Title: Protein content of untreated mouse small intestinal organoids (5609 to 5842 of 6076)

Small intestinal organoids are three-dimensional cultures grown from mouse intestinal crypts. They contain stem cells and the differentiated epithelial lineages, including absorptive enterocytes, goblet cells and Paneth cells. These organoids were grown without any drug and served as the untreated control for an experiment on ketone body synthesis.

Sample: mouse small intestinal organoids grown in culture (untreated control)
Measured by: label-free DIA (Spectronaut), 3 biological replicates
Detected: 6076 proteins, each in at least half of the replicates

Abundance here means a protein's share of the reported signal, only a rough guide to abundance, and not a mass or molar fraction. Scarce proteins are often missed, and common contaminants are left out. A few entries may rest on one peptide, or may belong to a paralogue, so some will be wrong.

Nudt1 (Oxidized purine nucleoside triphosphate hydrolase) [7.5 ppm]
Angptl1/Angptl2 (Angiopoietin-related protein 1) [7.4 ppm]
Washc2 (WASH complex subunit 2) [7.4 ppm]
Saysd1 (SAYSvFN domain-containing protein 1) [7.4 ppm]
Usp46/Usp12 (Ubiquitin carboxyl-terminal hydrolase 46) [7.4 ppm]
Smim11 (Small integral membrane protein 11) [7.4 ppm]
Ppp3r2 (Calcineurin subunit B type 2) [7.4 ppm]
Ap5b1 (AP-5 complex subunit beta-1) [7.4 ppm]
Brat1 (Integrator complex assembly factor BRAT1) [7.4 ppm]
Med6 (Mediator of RNA polymerase II transcription subunit 6) [7.4 ppm]
Q8R3Y5 (Uncharacterized protein C19orf47 homolog) [7.4 ppm]
Akt1 (RAC-alpha serine/threonine-protein kinase) [7.4 ppm]
Miga2 (Mitoguardin 2) [7.4 ppm]
Evi5 (Ecotropic viral integration site 5 protein) [7.3 ppm]
Kdm6a (Lysine-specific demethylase 6A) [7.3 ppm]
Oasl1 (2'-5'-oligoadenylate synthase-like protein 1) [7.3 ppm]
Plekhf1 (Pleckstrin homology domain-containing family F member 1) [7.3 ppm]
Rab11a (Ras-related protein Rab-11A) [7.3 ppm]
Lnx1 (E3 ubiquitin-protein ligase LNX) [7.3 ppm]
Traf2 (TNF receptor-associated factor 2) [7.3 ppm]
Lpcat4 (Lysophospholipid acyltransferase LPCAT4) [7.3 ppm]
Znf428 (Zinc finger protein 428) [7.3 ppm]
Herc2 (E3 ubiquitin-protein ligase HERC2) [7.2 ppm]
Cux1 (Homeobox protein cut-like 1) [7.2 ppm]
Dusp12 (Dual specificity protein phosphatase 12) [7.2 ppm]
Vhl (von Hippel-Lindau disease tumor suppressor) [7.2 ppm]
Ndufaf6 (NADH dehydrogenase (ubiquinone) complex I, assembly factor 6) [7.2 ppm]
Bfar (Bifunctional apoptosis regulator) [7.2 ppm]
Znf629 (Zinc finger protein 629) [7.2 ppm]
Ppfibp1 (Liprin-beta-1) [7.2 ppm]
Nmnat3 (Nicotinamide/nicotinic acid mononucleotide adenylyltransferase 3) [7.2 ppm]
Trappc13 (Trafficking protein particle complex subunit 13) [7.1 ppm]
Spats2 (Spermatogenesis-associated serine-rich protein 2) [7.1 ppm]
Plekhg3 (Pleckstrin homology domain-containing family G member 3) [7.1 ppm]
Ercc4 (DNA repair endonuclease XPF) [7.1 ppm]
Znf687 (Zinc finger protein 687) [7.1 ppm]
Znf830 (Zinc finger protein 830) [7.1 ppm]
Nme4 (Nucleoside diphosphate kinase, mitochondrial) [7.1 ppm]
Orc2 (Origin recognition complex subunit 2) [7.1 ppm]
Pycr1 (Pyrroline-5-carboxylate reductase 1, mitochondrial) [7.1 ppm]
Znf24 (Zinc finger protein 24) [7.1 ppm]
Mtatp6 (ATP synthase F(0) complex subunit a) [7 ppm]
Fhod1 (FH1/FH2 domain-containing protein 1) [7 ppm]
Dcaf5 (DDB1- and CUL4-associated factor 5) [7 ppm]
Hdac4 (Histone deacetylase 4) [7 ppm]
Alg1 (Chitobiosyldiphosphodolichol beta-mannosyltransferase) [7 ppm]
Ap4b1 (AP-4 complex subunit beta-1) [6.9 ppm]
Nid2 (Nidogen-2) [6.9 ppm]
Qki (KH domain-containing RNA-binding protein QKI) [6.9 ppm]
Eloa (Elongin-A) [6.9 ppm]
Bach1 (Transcription regulator protein BACH1) [6.9 ppm]
Gcnt4 (Beta-1,3-galactosyl-O-glycosyl-glycoprotein beta-1,6-N-acetylglucosaminyltransferase 4) [6.9 ppm]
Plpp1 (Phospholipid phosphatase 1) [6.9 ppm]
Ifrd1 (Interferon-related developmental regulator 1) [6.9 ppm]
Specc1l (Cytospin-A) [6.9 ppm]
Gmnn (Geminin) [6.9 ppm]
Tor2a (Torsin-2A) [6.8 ppm]
Mon1a (Vacuolar fusion protein MON1 homolog A) [6.8 ppm]
P4ha2 (Prolyl 4-hydroxylase subunit alpha-2) [6.8 ppm]
Ralgapa2 (Ral GTPase-activating protein subunit alpha-2) [6.8 ppm]
Srr (Serine racemase) [6.8 ppm]
Atg16l1 (Autophagy-related protein 16-1) [6.8 ppm]
Zgpat (Zinc finger CCCH-type with G patch domain-containing protein) [6.8 ppm]
Crlf3 (Cytokine receptor-like factor 3) [6.8 ppm]
Urgcp (Up-regulator of cell proliferation) [6.7 ppm]
Jmy (Junction-mediating and -regulatory protein) [6.7 ppm]
Shroom3 (Protein Shroom3) [6.7 ppm]
Rbp7 (Retinoid-binding protein 7) [6.7 ppm]
Rbsn (Rabenosyn-5) [6.7 ppm]
Maea (E3 ubiquitin-protein transferase MAEA) [6.7 ppm]
Fhl3 (Four and a half LIM domains protein 3) [6.7 ppm]
Mtus1 (Microtubule-associated tumor suppressor 1 homolog) [6.7 ppm]
Panx1 (Pannexin-1) [6.7 ppm]
Tas1r3 (Taste receptor type 1 member 3) [6.7 ppm]
Cd177 (CD177 antigen) [6.7 ppm]
Ghdc (GH3 domain-containing protein) [6.6 ppm]
Ttyh2 (Protein tweety homolog 2) [6.6 ppm]
Arl6ip4 (ADP-ribosylation factor-like protein 6-interacting protein 4) [6.6 ppm]
Nat8f1 (N-acetyltransferase 8F1) [6.6 ppm]
Bloc1s3 (Biogenesis of lysosome-related organelles complex 1 subunit 3) [6.6 ppm]
Egfr (Epidermal growth factor receptor) [6.6 ppm]
Lipt2 (Octanoyl-[acyl-carrier-protein]:protein N-octanoyltransferase LIPT2, mitochondrial) [6.6 ppm]
Ang (Angiogenin) [6.6 ppm]
Rasa2 (Ras GTPase-activating protein 2) [6.6 ppm]
Stx6 (Syntaxin-6) [6.6 ppm]
Ccdc91 (Coiled-coil domain-containing protein 91) [6.6 ppm]
Zmym3 (Zinc finger MYM-type protein 3) [6.5 ppm]
Med29 (Mediator of RNA polymerase II transcription subunit 29) [6.5 ppm]
Il18 (Interleukin-18) [6.5 ppm]
Ubr1 (E3 ubiquitin-protein ligase UBR1) [6.5 ppm]
Q80X32 (UPF0461 protein C5orf24 homolog) [6.5 ppm]
Slc9a3 (Sodium/hydrogen exchanger 3) [6.5 ppm]
Lpin2 (Phosphatidate phosphatase LPIN2) [6.4 ppm]
Slc6a20a (Sodium- and chloride-dependent transporter XTRP3A) [6.4 ppm]
Cenpx (Centromere protein X) [6.4 ppm]
Gtf2h3 (General transcription factor IIH subunit 3) [6.4 ppm]
Rai1 (Retinoic acid-induced protein 1) [6.4 ppm]
Spag5 (Sperm-associated antigen 5) [6.4 ppm]
Usp6nl (USP6 N-terminal-like protein) [6.4 ppm]
Tarbp2 (RISC-loading complex subunit TARBP2) [6.4 ppm]
Tada1 (Transcriptional adapter 1) [6.4 ppm]
Sinhcaf (SIN3-HDAC complex-associated factor) [6.4 ppm]
C2cd5 (C2 domain-containing protein 5) [6.3 ppm]
Ccm2 (Cerebral cavernous malformations protein 2 homolog) [6.3 ppm]
Atp7a (Copper-transporting ATPase 1) [6.3 ppm]
Nfkbia (NF-kappa-B inhibitor alpha) [6.2 ppm]
Pik3ap1 (Phosphoinositide 3-kinase adapter protein 1) [6.2 ppm]
Atg2b (Autophagy-related protein 2 homolog B) [6.2 ppm]
Anapc10 (Anaphase-promoting complex subunit 10) [6.2 ppm]
Taf8 (Transcription initiation factor TFIID subunit 8) [6.2 ppm]
Fanca (Fanconi anemia group A protein homolog) [6.2 ppm]
Gorasp1 (Golgi reassembly-stacking protein 1) [6.2 ppm]
Flvcr1 (Choline/ethanolamine transporter FLVCR1) [6.2 ppm]
Sec61a2 (Protein transport protein Sec61 subunit alpha isoform 2) [6.2 ppm]
Q9CPS8 (Small membrane A-kinase anchor protein) [6.1 ppm]
Becn1 (Beclin-1) [6.1 ppm]
Nkiras2 (NF-kappa-B inhibitor-interacting Ras-like protein 2) [6.1 ppm]
Snip1 (Smad nuclear-interacting protein 1) [6.1 ppm]
Mug1 (Murinoglobulin-1) [6.1 ppm]
Ptpra (Receptor-type tyrosine-protein phosphatase alpha) [6.1 ppm]
Lrrc26 (Leucine-rich repeat-containing protein 26) [6.1 ppm]
Cd151 (CD151 antigen) [6.1 ppm]
Agap3 (Arf-GAP with GTPase, ANK repeat and PH domain-containing protein 3) [6.1 ppm]
Ing2 (Inhibitor of growth protein 2) [6.1 ppm]
Ubr3 (E3 ubiquitin-protein ligase UBR3) [6.1 ppm]
Yeats4 (YEATS domain-containing protein 4) [6 ppm]
Ints12 (Integrator complex subunit 12) [6 ppm]
Slc7a7 (Y+L amino acid transporter 1) [6 ppm]
Pex13 (Peroxisomal membrane protein PEX13) [6 ppm]
Golga3 (Golgin subfamily A member 3) [6 ppm]
Vwa1 (von Willebrand factor A domain-containing protein 1) [6 ppm]
Ep400 (E1A-binding protein p400) [6 ppm]
Kmt2b (Histone-lysine N-methyltransferase 2B) [6 ppm]
Ctif (CBP80/20-dependent translation initiation factor) [5.9 ppm]
Taf2 (Transcription initiation factor TFIID subunit 2) [5.9 ppm]
Med11 (Mediator of RNA polymerase II transcription subunit 11) [5.9 ppm]
Mul1 (Mitochondrial ubiquitin ligase activator of NFKB 1) [5.9 ppm]
Sema4g (Semaphorin-4G) [5.8 ppm]
Dram2 (DNA damage-regulated autophagy modulator protein 2) [5.8 ppm]
Kat6a (Histone acetyltransferase KAT6A) [5.8 ppm]
Myo9b (Unconventional myosin-IXb) [5.8 ppm]
Crtc2 (CREB-regulated transcription coactivator 2) [5.8 ppm]
Hmox1 (Heme oxygenase 1) [5.8 ppm]
Pcgf6 (Polycomb group RING finger protein 6) [5.8 ppm]
Spink1 (Serine protease inhibitor Kazal-type 1) [5.8 ppm]
Pex26 (Peroxisome assembly protein 26) [5.7 ppm]
Bcap29 (B-cell receptor-associated protein 29) [5.7 ppm]
Zwint (Outer kinetochore KNL1 complex subunit ZWINT) [5.7 ppm]
Rbm12b2 (RNA-binding protein 12B-B) [5.7 ppm]
Szt2 (KICSTOR complex protein SZT2) [5.7 ppm]
Nav1 (Neuron navigator 1) [5.7 ppm]
Ulk3 (Serine/threonine-protein kinase ULK3) [5.7 ppm]
Ascc1 (Activating signal cointegrator 1 complex subunit 1) [5.6 ppm]
Anapc11 (Anaphase-promoting complex subunit 11) [5.6 ppm]
Kif3b (Kinesin-like protein KIF3B) [5.6 ppm]
E2f8 (Transcription factor E2F8) [5.6 ppm]
Tsc1 (Hamartin) [5.6 ppm]
C4b (Complement C4-B) [5.6 ppm]
Cinp (Cyclin-dependent kinase 2-interacting protein) [5.6 ppm]
Reep5 (Receptor expression-enhancing protein 5) [5.6 ppm]
Vps13c (Intermembrane lipid transfer protein VPS13C) [5.6 ppm]
Nudt13 (NAD(P)H pyrophosphatase NUDT13, mitochondrial) [5.6 ppm]
Phf8 (Histone lysine demethylase PHF8) [5.6 ppm]
Rictor (Rapamycin-insensitive companion of mTOR) [5.5 ppm]
Crebbp (Histone lysine acetyltransferase CREBBP) [5.5 ppm]
Col14a1 (Collagen alpha-1(XIV) chain) [5.5 ppm]
Proser1 (Proline and serine-rich protein 1) [5.5 ppm]
Map1lc3a (Microtubule-associated protein 1 light chain 3 alpha) [5.5 ppm]
Bcl7a (B-cell CLL/lymphoma 7 protein family member A) [5.5 ppm]
Dnajb2 (DnaJ homolog subfamily B member 2) [5.5 ppm]
Zfyve27 (Protrudin) [5.5 ppm]
Wdr76 (WD repeat-containing protein 76) [5.5 ppm]
Smg7 (Nonsense-mediated mRNA decay factor SMG7) [5.5 ppm]
Cfi (Complement factor I) [5.5 ppm]
Akap10 (A-kinase anchor protein 10, mitochondrial) [5.5 ppm]
Foxred1 (FAD-dependent oxidoreductase domain-containing protein 1) [5.5 ppm]
Herpud1 (Homocysteine-responsive endoplasmic reticulum-resident ubiquitin-like domain member 1 protein) [5.4 ppm]
Dnajc25 (DnaJ homolog subfamily C member 25) [5.4 ppm]
Maf1 (Repressor of RNA polymerase III transcription MAF1 homolog) [5.4 ppm]
Malt1 (Mucosa-associated lymphoid tissue lymphoma translocation protein 1 homolog) [5.4 ppm]
Cgas (Cyclic GMP-AMP synthase) [5.4 ppm]
Ino80c (INO80 complex subunit C) [5.4 ppm]
Tmem143 (Transmembrane protein 143) [5.4 ppm]
Agrn (Agrin) [5.3 ppm]
Traf6 (TNF receptor-associated factor 6) [5.3 ppm]
Dip2b (Disco-interacting protein 2 homolog B) [5.3 ppm]
Cnst (Consortin) [5.3 ppm]
Smg5 (Nonsense-mediated mRNA decay factor SMG5) [5.3 ppm]
Eef2kmt (Protein-lysine N-methyltransferase EEF2KMT) [5.3 ppm]
Tacc1 (Transforming acidic coiled-coil-containing protein 1) [5.3 ppm]
Ndfip2 (NEDD4 family-interacting protein 2) [5.3 ppm]
Gal3st2 (Galactose-3-O-sulfotransferase 2) [5.2 ppm]
Sp3 (Transcription factor Sp3) [5.2 ppm]
Bpgm (Bisphosphoglycerate mutase) [5.2 ppm]
Dus1l (tRNA-dihydrouridine(16/17) synthase [NAD(P)(+)]-like) [5.2 ppm]
Otud7b (OTU domain-containing protein 7B) [5.2 ppm]
Sparcl1 (SPARC-like protein 1) [5.1 ppm]
Gtf2ird1 (General transcription factor II-I repeat domain-containing protein 1) [5.1 ppm]
Arhgef40 (Rho guanine nucleotide exchange factor 40) [5.1 ppm]
Gk5 (Glycerol kinase 5) [5.1 ppm]
Aig1 (Androgen-induced gene 1 protein) [5 ppm]
Tecpr1 (Tectonin beta-propeller repeat-containing protein 1) [5 ppm]
Inpp4a (Inositol polyphosphate-4-phosphatase type I A) [5 ppm]
Zfyve1 (Zinc finger FYVE domain-containing protein 1) [5 ppm]
Tbc1d22a (TBC1 domain family member 22A) [5 ppm]
Tmem176b (Transmembrane protein 176B) [5 ppm]
Ate1 (Arginyl-tRNA--protein transferase 1) [5 ppm]
Ccnl2 (Cyclin-L2) [4.9 ppm]
Art1 (GPI-linked NAD(P)(+)--arginine ADP-ribosyltransferase 1) [4.9 ppm]
Pomk (Protein O-mannose kinase) [4.9 ppm]
Mansc1 (MANSC domain-containing protein 1) [4.9 ppm]
Exoc3l4 (Exocyst complex component 3-like protein 4) [4.9 ppm]
Ptpn12 (Tyrosine-protein phosphatase non-receptor type 12) [4.9 ppm]
Tmem245 (Transmembrane protein 245) [4.9 ppm]
Stard13 (StAR-related lipid transfer protein 13) [4.8 ppm]
Sparc (SPARC) [4.8 ppm]
Pdp1 ([Pyruvate dehydrogenase [acetyl-transferring]]-phosphatase 1, mitochondrial) [4.8 ppm]
Rbmx2 (RNA-binding motif protein, X-linked 2) [4.8 ppm]
Abhd17c/Abhd17a (Alpha/beta hydrolase domain-containing protein 17C) [4.8 ppm]
Exoc6b (Exocyst complex component 6B) [4.8 ppm]
Fkbp9 (Peptidyl-prolyl cis-trans isomerase FKBP9) [4.8 ppm]
Khdc4 (KH homology domain-containing protein 4) [4.8 ppm]
Uhrf2 (E3 ubiquitin-protein ligase UHRF2) [4.8 ppm]
Cactin (Splicing factor Cactin) [4.8 ppm]
Ppp1r13l (RelA-associated inhibitor) [4.8 ppm]
Diaph2 (Protein diaphanous homolog 2) [4.7 ppm]
Mcur1 (Mitochondrial calcium uniporter regulator 1) [4.7 ppm]
S100a1 (Protein S100-A1) [4.7 ppm]
Elof1 (Transcription elongation factor 1 homolog) [4.7 ppm]
Ring1 (E3 ubiquitin-protein ligase RING1) [4.7 ppm]
Pan3 (PAN2-PAN3 deadenylation complex subunit Pan3) [4.7 ppm]
Ern2 (Serine/threonine-protein kinase/endoribonuclease IRE2) [4.7 ppm]
Ube2q2 (Ubiquitin-conjugating enzyme E2 Q2) [4.7 ppm]
Srfbp1 (Serum response factor-binding protein 1) [4.7 ppm]